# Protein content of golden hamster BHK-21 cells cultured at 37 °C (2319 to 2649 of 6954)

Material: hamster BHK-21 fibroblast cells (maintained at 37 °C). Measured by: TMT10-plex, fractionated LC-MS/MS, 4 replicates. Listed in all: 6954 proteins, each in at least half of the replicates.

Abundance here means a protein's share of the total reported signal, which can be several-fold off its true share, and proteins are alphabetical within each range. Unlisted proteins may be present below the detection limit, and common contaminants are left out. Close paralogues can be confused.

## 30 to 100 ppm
gene	description
Aamp	Angio-associated migratory cell protein isoform X2
Abhd12	Lysophosphatidylserine lipase ABHD12
Abr	Active breakpoint cluster region-related protein
Acads	Short-chain specific acyl-CoA dehydrogenase mitochondrial
Acot13	Acyl-coenzyme A thioesterase 13
Acot7	Cytosolic acyl coenzyme A thioester hydrolase
Acox3	Acyl-coenzyme A oxidase
Actr1a	Alpha-centractin
Adam17	Disintegrin and metalloproteinase domain-containing protein 17 isoform X1
Add1	Alpha-adducin
Agpat3	1-acyl-sn-glycerol-3-phosphate acyltransferase gamma
Akap11	A-kinase anchor protein 11 isoform X5
Akap13	A-kinase anchor protein 13
Akr1b10	Aldo-keto reductase family 1 member B10
Akt2	non-specific serine/threonine protein kinase
Amacr	Alpha-methylacyl-CoA racemase isoform X1
Ano10	Anoctamin
Ano6	Anoctamin
Arf5	ADP-ribosylation factor
Arf6	ADP-ribosylation factor 6
Arhgap18	Rho GTPase-activating protein 18 isoform X2
Arid2	AT-rich interactive domain-containing protein 2
Arid4b	AT-rich interactive domain-containing protein 4B isoform X1
Armc6	Armadillo repeat-containing protein 6 isoform X2
Arpc5l	Actin-related protein 2/3 complex subunit 5
Ascc1	Activating signal cointegrator 1 complex subunit 1
Ass1	Argininosuccinate synthase
Atf6	Cyclic AMP-dependent transcription factor ATF-6 alpha
Atl2	Atlastin-2 isoform X2
Atm	Serine-protein kinase ATM
Bbx	HMG box transcription factor BBX isoform X1
Bccip	BRCA2 and CDKN1A-interacting protein
Bckdk	Protein-serine/threonine kinase
Bgn	Biglycan
C2cd2	C2 domain-containing protein 2 isoform X1
Cbr4	3-ketoacyl-[acyl-carrier-protein] reductase beta subunit
Cc2d1a	Coiled-coil and C2 domain-containing protein 1A
Cd2bp2	CD2 antigen cytoplasmic tail-binding protein 2 isoform X3
Cdh13	Cadherin-13 isoform X1
Cdk2	Cyclin-dependent kinase 2
Cdk6	Cyclin-dependent kinase 6
Cdk7	Cyclin-dependent kinase 7
Cdkal1	tRNA-t(6)A37 methylthiotransferase
Cers2	Ceramide synthase 2
Cers5	Ceramide synthase 5
Chaf1b	Chromatin assembly factor 1 subunit B
Chd2	DNA helicase
Chtop	Chromatin target of PRMT1 protein
Clpb	Caseinolytic peptidase B protein homolog
Clstn1	Calsyntenin-1
Cobll1	Cordon-bleu protein-like 1 isoform X6
Col4a3bp	Collagen type IV alpha-3-binding protein
Cops7a	COP9 signalosome complex subunit 7a
Crlf3	Cytokine receptor-like factor 3
Crot	Peroxisomal carnitine O-octanoyltransferase isoform X1
Cryab	Alpha-crystallin B chain
Cryz	Quinone oxidoreductase
Csk	Tyrosine-protein kinase
Csnk2b	Casein kinase II subunit beta
Cstf1	Cleavage stimulation factor 50 kDa subunit
Cttnbp2nl	CTTNBP2 N-terminal-like protein
Dap	Death-associated protein 1
Dcun1d1	DCN1-like protein
Ddrgk1	DDRGK domain-containing protein 1
Ddx52	Probable ATP-dependent RNA helicase DDX52
Dhx16	RNA helicase
Dhx8	RNA helicase
Diablo	Direct IAP-binding protein with low pI
Dmxl1	DmX-like protein 1
Dnajc9	DnaJ homolog subfamily C member 9
Dynll2	Dynein light chain
Ears2	Nondiscriminating glutamyl-tRNA synthetase EARS2 mitochondrial
Ehd3	EH domain-containing protein 3
eif2ak2	Eukaryotic translation initiation factor 2 alpha kinase 2 variant 2
Eif2b4	Translation initiation factor eIF2B subunit delta
Eif4a2	Eukaryotic initiation factor 4A-II
Eif6	Eukaryotic translation initiation factor 6
Emc7	Endoplasmic reticulum membrane protein complex subunit 7
Emc8	ER membrane protein complex subunit 8
Enoph1	Enolase-phosphatase E1
Ercc6l	DNA excision repair protein ERCC-6-like
Exoc6b	Exocyst complex component
Exosc5	Exosome complex component RRP46
Faf1	FAS-associated factor 1
Fam208a	Protein TASOR
Fam234a	Protein FAM234A
Fbxl20	F-box/LRR-repeat protein 20 isoform X3
Fcgrt	IgG receptor FcRn large subunit p51
Fdft1	Squalene synthase
Fdx1	Adrenal ferredoxin
Fnbp4	Formin-binding protein 4
Foxk1	Forkhead box protein K1
Fto	Alpha-ketoglutarate-dependent dioxygenase FTO
Fyttd1	UAP56-interacting factor
Gbe1	1 4-alpha-glucan branching enzyme
Gcc2	GRIP and coiled-coil domain-containing protein 2
Gemin4	Gem-associated protein 4
Glmp	Glycosylated lysosomal membrane protein
Glt8d1	Glycosyltransferase 8 domain-containing protein 1
Gm2a	Ganglioside GM2 activator isoform X2
Gmds	GDP-mannose 4 6-dehydratase
Gna11	Guanine nucleotide-binding protein subunit alpha
Gnai3	Guanine nucleotide-binding protein G(i) subunit alpha-3
Gnl1	Guanine nucleotide-binding protein-like 1
Golga1	Golgin subfamily A member 1
Golim4	Golgi integral membrane protein 4
Gosr1	Golgi SNAP receptor complex member 1
Gpatch8	G patch domain-containing protein 8 isoform X1
Gripap1	GRIP1-associated protein 1 isoform X6
Gstz1	maleylacetoacetate isomerase
Gtf2e2	Transcription initiation factor IIE subunit beta
Hat1	Histone acetyltransferase type B catalytic subunit
Hmgn1	Non-histone chromosomal protein HMG-14
Hnrnpm	Heterogeneous nuclear ribonucleoprotein M isoform X2
Imp3	U3 small nucleolar ribonucleoprotein protein IMP3
Impad1	Golgi-resident adenosine 3' 5'-bisphosphate 3'-phosphatase
Ints6	Integrator complex subunit 6 isoform X2
Ints8	Integrator complex subunit 8
Ints9	Integrator complex subunit 9
Irak4	Interleukin-1 receptor-associated kinase 4
Iscu	Iron-sulfur cluster assembly enzyme ISCU mitochondrial
Itsn1	Intersectin-1
Itsn2	Intersectin-2
Kdelc1	KDEL motif-containing protein 1
Kdelc2	KDEL motif-containing protein 2
Kdsr	3-dehydrosphinganine reductase
Kiaa1468	LisH domain and HEAT repeat-containing protein KIAA1468 homolog isoform X2
Kin	DNA/RNA-binding protein KIN17
Kpna1	Importin subunit alpha
Kpna3	Importin subunit alpha
Kpna6	Importin subunit alpha
Ldlr	Low-density lipoprotein receptor isoform X2
LOC101823092	Nucleolar protein 16
LOC101823263	Basement membrane-specific heparan sulfate proteoglycan core protein-like
LOC101824406	Cap-specific mRNA (nucleoside-2'-O-)-methyltransferase 1
LOC101828984	Quinone oxidoreductase-like protein 2
LOC101829234	Histone H2B
LOC101829328	Histone H2A
LOC101830103	Cytochrome P450 4F5 isoform X1
LOC101831331	RNA binding motif protein X-linked-like-1
LOC101831433	Dentin sialophosphoprotein-like
LOC101832437	RNA-binding protein with serine-rich domain 1
LOC101833339	Histone PARylation factor 1
LOC101833451	HECT-type E3 ubiquitin transferase
LOC101833887	Cadherin-10
LOC101836428	Glomulin
LOC101837841	Melanoma-associated antigen D2 isoform X2
LOC101839376	Cell division cycle and apoptosis regulator protein 1
LOC101839537	Autophagy-related protein 2 homolog B
LOC101840711	Unconventional myosin-Ig
LOC101841355	OX-2 membrane glycoprotein isoform X1
LOC101841714	Cytochrome b-c1 complex subunit 6
LOC106020907	Protein SCO1 homolog mitochondrial
LOC106021798	Small ribosomal subunit protein mS29
LOC110340045	Acyl carrier protein
Loxl3	Lysyl oxidase homolog
Lrrc41	Leucine-rich repeat-containing protein 41
Lsm14a	Protein LSM14 homolog A
Lsm2	U6 snRNA-associated Sm-like protein LSm2
Map1s	Microtubule-associated protein 1S isoform X2
Map2k1	Dual specificity mitogen-activated protein kinase kinase 1
Map2k4	mitogen-activated protein kinase kinase
Mapkapk2	MAP kinase-activated protein kinase 2
Marcksl1	MARCKS-related protein
Mbd3	Methyl-CpG-binding domain protein 3 isoform X1
Mcam	Cell surface glycoprotein MUC18 isoform X1
Mcm3ap	Germinal-center associated nuclear protein
Met	Hepatocyte growth factor receptor
Mical1	Molecule interacting with CasL protein 1
mif	Macrophage migration inhibitory factor
Mlycd	Malonyl-CoA decarboxylase mitochondrial
Morf4l1	Mortality factor 4-like protein 1
Mpst	Sulfurtransferase
Mre11	Double-strand break repair protein
Mrpl10	Large ribosomal subunit protein uL10m
Mrpl19	Large ribosomal subunit protein bL19m
Mrpl22	Large ribosomal subunit protein uL22m
Mrpl38	Large ribosomal subunit protein mL38
Mrpl4	Large ribosomal subunit protein uL4m
Mrpl43	Large ribosomal subunit protein mL43
Mrps17	28S ribosomal protein S17 mitochondrial
Mrps23	28S ribosomal protein S23 mitochondrial
Mrps26	Small ribosomal subunit protein mS26
Mrps30	39S ribosomal protein S30 mitochondrial
Mt2a	Metallothionein
Mthfs	5-formyltetrahydrofolate cyclo-ligase
Mtpn	Myotrophin
Naga	Alpha-galactosidase
Naxe	NAD(P)H-hydrate epimerase
Nbr1	Next to BRCA1 gene 1 protein
Ncam1	Neural cell adhesion molecule 1 isoform X2
Ndfip1	NEDD4 family-interacting protein 1
Ndufa13	NADH dehydrogenase [ubiquinone] 1 alpha subcomplex subunit 13
Ndufa2	NADH dehydrogenase [ubiquinone] 1 alpha subcomplex subunit 2
Ndufa6	NADH dehydrogenase [ubiquinone] 1 alpha subcomplex subunit 6
Ndufaf4	NADH dehydrogenase [ubiquinone] 1 alpha subcomplex assembly factor 4
Ndufb9	NADH dehydrogenase [ubiquinone] 1 beta subcomplex subunit 9
Nelfb	Negative elongation factor B
Nhlrc2	NHL repeat-containing protein 2
Nmd3	60S ribosomal export protein NMD3
Nol10	Nucleolar protein 10
Notch2	Neurogenic locus notch homolog protein 2
Nsa2	Ribosome biogenesis protein NSA2 homolog
Nsmce1	Non-structural maintenance of chromosomes element 1 homolog
Nsmce3	Non-structural maintenance of chromosomes element 3 homolog
Nsrp1	Nuclear speckle splicing regulatory protein 1
Nub1	NEDD8 ultimate buster 1
Nuf2	Kinetochore protein Nuf2
Nup37	Nucleoporin Nup37
Osbpl8	Oxysterol-binding protein
Padi4	Protein-arginine deiminase
Palld	Palladin isoform X2
Park7	protein deglycase
Pbdc1	Protein PBDC1 isoform X2
Pcmt1	Protein-L-isoaspartate O-methyltransferase
Pdcd10	Programmed cell death protein 10
Pdcd5	programmed cell death protein 5
Pdp2	Pyruvate dehydrogenase [acetyl-transferring]-phosphatase 2 mitochondrial
Pgp	Glycerol-3-phosphate phosphatase
Phf6	PHD finger protein 6
Phkg2	phosphorylase kinase
Phpt1	14 kDa phosphohistidine phosphatase
Pigk	GPI-anchor transamidase
Pik3c3	Phosphatidylinositol 3-kinase catalytic subunit type 3
Pip4k2a	Phosphatidylinositol 5-phosphate 4-kinase type-2 alpha
Plcb3	1-phosphatidylinositol 4 5-bisphosphate phosphodiesterase
Pld3	5'-3' exonuclease PLD3
Plekho2	Pleckstrin homology domain-containing family O member 2
Polr1e	DNA-directed RNA polymerase I subunit RPA49
Polr2a	DNA-directed RNA polymerase subunit
Polr2c	DNA-directed RNA polymerase II subunit RPB3
Polr2e	DNA-directed RNA polymerase II subunit E
Polr3a	DNA-directed RNA polymerase subunit
Pom121c	Nuclear envelope pore membrane protein POM 121C isoform X1
Ppcs	Phosphopantothenate--cysteine ligase isoform X1
Ppil2	RING-type E3 ubiquitin transferase
Ppp1r2	Protein phosphatase inhibitor 2
Ppp4r2	Serine/threonine-protein phosphatase 4 regulatory subunit 2
Ppp4r3a	SMEK homolog 1
Ppp6c	Serine/threonine-protein phosphatase
Prkag1	5'-AMP-activated protein kinase subunit gamma-1
Prrg4	Transmembrane gamma-carboxyglutamic acid protein 4
Psmd10	26S proteasome non-ATPase regulatory subunit 10 isoform X1
Ptpmt1	Phosphatidylglycerophosphatase and protein-tyrosine phosphatase 1 isoform X1
Ptpn13	tyrosine-protein phosphatase non-receptor type 13
Pus1	tRNA pseudouridine synthase A mitochondrial isoform X2
R3hcc1	R3H and coiled-coil domain-containing protein 1
Rala	Ras-related protein Ral-A
Rars2	arginine--tRNA ligase
Rasa1	Ras GTPase-activating protein 1 isoform X2
Rasa2	Ras GTPase-activating protein 2
Rbm42	RNA-binding protein 42
Reps1	RalBP1-associated Eps domain-containing protein 1 isoform X6
Rhog	Rho-related GTP-binding protein RhoG
Riox1	Bifunctional lysine-specific demethylase and histidyl-hydroxylase
Rnaseh2b	Ribonuclease H2 subunit B
Rnf13	RING-type E3 ubiquitin transferase
Rpf2	Ribosome production factor 2 homolog
Rpl5	Large ribosomal subunit protein uL18
Rplp1	Large ribosomal subunit protein P1
Rrp8	Ribosomal RNA-processing protein 8
S100a2	Protein S100
Samhd1	Deoxynucleoside triphosphate triphosphohydrolase SAMHD1
Sap30bp	SAP30-binding protein isoform X2
Sbf1	Myotubularin-related protein 5 isoform X6
Sbno1	Protein strawberry notch homolog 1
Scamp2	Secretory carrier-associated membrane protein
Scyl1	N-terminal kinase-like protein
Sec61a1	Protein transport protein Sec61 subunit alpha isoform 1
Serpinc1	Antithrombin-III
Serpine1	Plasminogen activator inhibitor 1
Setd7	Histone-lysine N-methyltransferase SETD7
Sfn	14-3-3 protein sigma
Sgcd	delta-sarcoglycan
Sh3pxd2a	SH3 and PX domain-containing protein 2A isoform X2
Sirt1	NAD-dependent protein deacetylase sirtuin-1
Slc12a2	Solute carrier family 12 member 2 isoform X1
Slc1a3	Amino acid transporter
Slc33a1	Acetyl-coenzyme A transporter 1
Slc4a2	Anion exchange protein
Smarcb1	SWI/SNF-related matrix-associated actin-dependent regulator of chromatin subfamily B member 1
Smg8	Nonsense-mediated mRNA decay factor SMG8
Smpd1	Sphingomyelin phosphodiesterase
Snf8	Vacuolar-sorting protein SNF8
Snx3	Sorting nexin-3
Spats2	Spermatogenesis-associated serine-rich protein 2
Srbd1	S1 RNA-binding domain-containing protein 1
Srpk2	non-specific serine/threonine protein kinase
Strip1	Striatin-interacting protein 1
Stx5	Syntaxin-5
Syap1	Synapse-associated protein 1
Tbc1d13	TBC1 domain family member 13
Tbc1d23	TBC1 domain family member 23
Tcf25	Transcription factor 25 isoform X1
Tep1	Telomerase protein component 1
Tgfb1i1	Transforming growth factor beta-1-induced transcript 1 protein
Tgoln2	Trans-Golgi network integral membrane protein 2
Thoc3	THO complex subunit 3
Timm13	Mitochondrial import inner membrane translocase subunit
Tmed7	Transmembrane emp24 domain-containing protein 7
Tmem59	Transmembrane protein 59
Tmem63b	CSC1-like protein 2
Tmem97	Transmembrane protein 97
Tnpo2	Transportin-2
Top3b	DNA topoisomerase
Tra2a	Transformer-2 protein homolog alpha
Trip10	Cdc42-interacting protein 4 isoform X2
Trmt1	tRNA (guanine(26)-N(2))-dimethyltransferase
Trmt2a	tRNA (uracil(54)-C(5))-methyltransferase
Tsr1	Pre-rRNA-processing protein TSR1 homolog
Tubb3	Tubulin beta chain
Twf1	Twinfilin-1
Ube2z	Ubiquitin-conjugating enzyme E2 Z
Ubxn6	UBX domain-containing protein 6 isoform X1
Ubxn7	UBX domain-containing protein 7
Uckl1	Uridine-cytidine kinase
Uggt2	UDP-glucose:glycoprotein glucosyltransferase 2 isoform X2
Usmg5	ATP synthase membrane subunit K mitochondrial
Usp25	ubiquitinyl hydrolase 1
Utp3	Something about silencing protein 10
Vezt	Vezatin
Vps25	Vacuolar protein-sorting-associated protein 25
Vps50	Syndetin
Wdr46	WD repeat-containing protein 46
Wwp2	E3 ubiquitin-protein ligase
Zbtb8os	Protein archease
Zc3h4	Zinc finger CCCH domain-containing protein 4 isoform X7
Zfc3h1	Zinc finger C3H1 domain-containing protein
Zfyve16	Zinc finger FYVE domain-containing protein
Zmynd8	Protein kinase C-binding protein 1 isoform X14
Znf800	Zinc finger protein 800